PSEN2 (Presenilin-2) in Homo sapiens

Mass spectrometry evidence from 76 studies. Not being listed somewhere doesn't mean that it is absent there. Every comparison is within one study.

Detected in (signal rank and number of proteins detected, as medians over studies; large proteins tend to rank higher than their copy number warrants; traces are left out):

MFM223 and MDA-MB-231 cells: no. 2000 of 6900 (1 study)
iPSC-derived dopaminergic neurons: no. 2500 of 8800 (1 study)
T47D cells: no. 2400 of 5900 (1 study)
valve interstitial cells: no. 2800 of 7600 (1 study)
HEL cells: no. 2500 of 5500 (1 study)
BT-549 cells: no. 2100 of 3400 (1 study)
H460 cells: no. 2900 of 6500 (1 study)
liver sinusoidal endothelial cells: no. 3400 of 6800 (1 study)
451Lu cells: no. 2600 of 4000 (1 study)
Flp-In T-REx 293 cells: no. 3800 of 8300 (1 study)
HEK293 cells: no. 3600 of 7100 (7 studies, 1800 to 4300)
LS1034 cells: no. 4000 of 7900 (1 study)
Huh7 cells: no. 3900 of 7400 (1 study)
thoracic aorta: no. 4100 of 6800 (1 study)
induced neurons: no. 4700 of 7600 (1 study)
microglia: no. 4700 of 7200 (1 study)
SK-MEL-28 cells: no. 5900 of 11000 (1 study)
cholangiocytes: no. 5100 of 7500 (1 study)
SH-SY5Y cells: no. 5200 of 7500 (3 studies, 3300 to 5300)
NCI-H929 cells: no. 5700 of 8500 (1 study)
Mast97 cells: no. 5800 of 8700 (1 study)
SU.86.86 cells: no. 5500 of 7900 (1 study)
T-REx-293 cells: no. 5900 of 8900 (1 study)
MIA PaCa-2 cells: no. 5800 of 8600 (1 study)
MAST109 cells: no. 6100 of 8700 (1 study)

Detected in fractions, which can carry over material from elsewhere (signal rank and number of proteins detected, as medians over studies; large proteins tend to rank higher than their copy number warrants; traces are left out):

HEK293T cells, lysosomes: no. 500 of 2700 (1 study)
A549 cells, late endosomes (Homo sapiens with Influenza A virus): no. 1200 of 7200 (1 study)
neuroblastoma xenograft, plasma membrane: no. 1000 of 4400 (1 study)
Kelly cells, plasma membrane: no. 940 of 3400 (1 study)
IMR-5 cells, plasma membrane: no. 1100 of 4500 (1 study)
NB-EBC1 cells, plasma membrane: no. 1200 of 5000 (1 study)
SK-N-AS cells, plasma membrane: no. 1200 of 4400 (1 study)

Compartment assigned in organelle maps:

Golgi apparatus, including endosome and lysosome: MCF7 cells, NCI-H322 cells, U251 cells
plasma membrane (UniProt gives endoplasmic reticulum and Golgi): THP-1 cells

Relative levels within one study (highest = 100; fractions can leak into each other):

biliary tract cancer cell lines 100, prostate cancer cell lines 80, skin cancer cell lines 68, pleura cancer cell lines 58, down to haematopoietic and lymphoid cancer cell lines 14
T47D cells 100, BT-20 cells 75, MDA-MB-157 cells 71, CAL-51 cells 69, down to HCC1143 cells 42
SK-MEL-3 cells 100, SH-4 cells 94, SK-MEL-1 cells 69, G-361 cells 61, down to RPMI-7951 cells 21
CCRF-SB cells 100, COG-LL-402h cells 81, MN-60 cells 63, Kasumi-9 cells 56, down to SEM cells 7

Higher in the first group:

riboflavin-deficient vs 1 µM riboflavin medium, 144 h [human A375 melanoma cells]: 1.6-fold (n=5)
gefitinib (48 h) vs untreated, both with control siRNA [human A431 epidermoid carcinoma cells]: 1.3-fold (n=3)
conversion into adipocyte-like cells vs non-converted fibroblasts [normal human dermal fibroblasts cultured in vitro]: quantified only in Adipocyte-like (n=6)
embryoid body differentiation vs undifferentiated stem cells [embryoid bodies differentiated from human H9 embryonic stem cells vs human H9 embryonic stem cells]: 1.4-fold (n=3)
embryoid body differentiation vs undifferentiated stem cells [embryoid bodies differentiated from human HS980 embryonic stem cells vs human HS980 embryonic stem cells]: 1.4-fold (n=3)
HSV-1 infection 36 h vs 0 h [human gingival fibroblasts cultured in vitro]: 1.7-fold (n=3)
HSV-1 infection 72 h vs 0 h [human gingival fibroblasts cultured in vitro]: 1.6-fold (n=3)
gefitinib-resistant HCC827/GR vs parental HCC827 [human HCC827 lung adenocarcinoma cells]: quantified only in GR resistant (n=3)
doxycycline-induced SPG7 E409Q vs uninduced (DMSO) [human HEK cells with inducible His-tagged SPG7]: 1.6-fold (n=5)
replicative senescent vs proliferative, both ATP-supplemented [NP-40-soluble fraction of human IMR90 lung fibroblasts]: 2-fold (n=4)
replicative senescence vs proliferative cells [human IMR90 lung fibroblasts]: 1.5-fold (n=4)
replicative senescence vs proliferative [human IMR90 lung fibroblasts]: 1.6-fold (n=4)
apical-out suspension culture vs Matrigel culture, both in differentiation medium for 6 days [human jejunal enteroids derived from adult stem cells]: quantified only in Apical-out enteroids (n=4)
MYLIP knockdown vs non-targeting control [lysosomes isolated by Lyso-IP from human K562 CRISPRi cells (total lysosomal extract)]: 1.5-fold (n=3)
10 nM R1881 vs ethanol vehicle [human LNCaP cells grown in charcoal-stripped serum medium]: 1.7-fold (n=3)
compound T (48 h) vs DMSO [human LNCaP cells]: 1.7-fold (n=3)
A-83-01 vs no inhibitor, both with TGFb [human LX2 hepatic stellate cells]: 1.6-fold (n=3)
25% cell-free amniotic fluid vs none, both with TGFb [human LX2 hepatic stellate cells]: 1.5-fold (n=3)
doxycycline-induced CDS2 knockout vs DMSO vehicle [human OMM2.5 uveal melanoma cells expressing Cas9 with a doxycycline-inducible CDS2 sgRNA]: 1.4-fold (n=3)
RMC-7977 (168 h) vs DMSO [human PANC-1 pancreatic cancer cells]: 1.7-fold (n=3)
retinoic acid in 10% FBS for 6 days vs undifferentiated [human SH-SY5Y neuroblastoma cells]: 2-fold (n=3)
temozolomide for 6 days vs untreated [human U251 glioblastoma cells under continuous temozolomide treatment]: 1.7-fold (n=5)
temozolomide for 10 days vs untreated [human U251 glioblastoma cells under continuous temozolomide treatment]: 1.5-fold (n=5)
aging vs control [human WI-38 fibroblast cells]: 1.9-fold

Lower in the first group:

BT-549 triple-negative breast cancer cells vs non-tumorigenic MCF-10A cells [human BT-549 breast cancer cells vs human MCF-10A breast epithelial cells]: 1.7-fold (n=9)
MLN4924 vs DMSO in cysteine-free medium [human HEK293T cells]: 1.6-fold (n=4)
NCGC-6782 (1 µM, 24 h) vs DMSO [human HT-1080 cells]: 3.5-fold (n=4)
serum starvation (0.01% FBS, 1 day) vs complete medium [proliferative early-passage human IMR90 lung fibroblasts]: 1.7-fold (n=3)
iPSC 201B7 vs parental dermal fibroblasts [human induced pluripotent stem cells 201B7 vs human dermal fibroblasts HDF1388 in culture]: 2.7-fold (n=3)
ATP6V1E1 knockdown vs non-targeting control [lysosomes isolated by Lyso-IP from human K562 CRISPRi cells (total lysosomal extract)]: 2.2-fold (n=3)
MALAT1 knockdown vs negative control [human LM3 hepatocellular carcinoma cells]: quantified only in control (n=3)
long-term estrogen-deprived (LTED) vs parental, both serum-starved and unstimulated [human MCF7 breast cancer cells]: quantified only in parental 0 min (n=3)
MDA-MB-231 triple-negative breast cancer cells vs non-tumorigenic MCF-10A cells [human MDA-MB-231 breast cancer cells vs human MCF-10A breast epithelial cells]: 7.5-fold (n=9)
dexamethasone plus spironolactone 10 µM vs solvent control [human MM1.S multiple myeloma cells]: 1.7-fold (n=4)
12 h after enzymatic dissociation vs undissociated monolayer [human induced pluripotent stem cell-derived retinal pigment epithelium monolayers]: 1.5-fold (n=3)
48 h after enzymatic dissociation vs undissociated monolayer [human induced pluripotent stem cell-derived retinal pigment epithelium monolayers]: 1.7-fold (n=3)
10 µM TCBPA vs DMSO (8 days) [in vitro differentiated human SGBS adipocytes]: 1.8-fold (n=4)

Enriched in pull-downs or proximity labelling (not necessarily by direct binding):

FLAG-RSK3 pull-down vs empty FLAG vector pull-down [anti-FLAG pull-downs from human 293GP cells]: quantified only in FLAG-RSK3 (n=3)
UV-crosslinked biotinylated lipid pull-down (light channel) vs non-irradiated control [lipid pull-downs from human A549 cells fed with photoactivatable clickable sphingosine]: 2.4-fold (n=3)
UV-crosslinked biotinylated lipid pull-down (heavy channel) vs non-irradiated control [lipid pull-downs from human A549 cells fed with photoactivatable clickable sphingosine]: 3.3-fold (n=3)
CD47 pull-down vs control vector [anti-HA pull-downs from human glioblastoma cells]: quantified only in CD47 full length (n=3)
with hydroxylamine vs without hydroxylamine [acyl-biotin exchange pull-downs from human HEK293T cells]: quantified only in with hydroxylamine (n=2)
lysosomal APEX2 (LAMP1) vs cytosolic APEX2 (NES) [streptavidin pull-downs of APEX2-biotinylated proteins from human HEK293T cells]: 5.5-fold (n=3)
late endosome/lysosome APEX2 (LAMTOR1) vs cytosolic APEX2 (NES) [streptavidin pull-downs of APEX2-biotinylated proteins from human HEK293T cells]: 7.3-fold (n=3)
PLD3-FLAG pull-down vs untagged PLD3 control [anti-FLAG pull-downs from human HEK293T cells co-expressing PLD3 and FICD]: quantified only in PLD3-FLAG bait (n=3)

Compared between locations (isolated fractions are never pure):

late vs early endosomes, infected without amphotericin B [Homo sapiens A549 cells]: 4.8-fold higher (n=3)

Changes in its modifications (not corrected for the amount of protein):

S22 phosphorylation (P49810): DYRK1B-SFB overexpression (doxycycline, 36 h) vs DYRK1B control line [human RPE1 epithelial cells]: 1.4-fold lower (n=2)
S22 phosphorylation (P49810): SCF (30 min) vs untreated [human skin-derived mast cells cultured from skin]: 1.8-fold higher (n=3)
S22 phosphorylation (P49810): SCF (30 min) vs untreated [human skin-derived mast cells cultured from foreskin tissue]: 1.8-fold higher (n=3)
S22 and/or S25 phosphorylation (P49810): cisplatin for 24 h vs untreated, V5-CT45 cells [human OVCAR5 ovarian cancer cells]: 2-fold higher (n=4)
S25 phosphorylation (P49810): long-term estrogen-deprived (LTED) vs parental, both serum-starved and unstimulated [human MCF7 breast cancer cells]: 8.6-fold lower (n=3)
S25 phosphorylation (P49810): DYRK1A(WT)-SFB overexpression vs parental [human RPE-1 retinal pigment epithelial cells]: 2.3-fold higher (n=4)
S25 phosphorylation (P49810): kinase-dead DYRK1A(K188R)-SFB vs wild-type DYRK1A-SFB overexpression [human RPE-1 retinal pigment epithelial cells]: 2-fold lower (n=4)
S25 phosphorylation (P49810): LB-100 (4 µM, 12 h) vs untreated [human SW-480 colorectal adenocarcinoma cells]: 1.5-fold lower (n=4)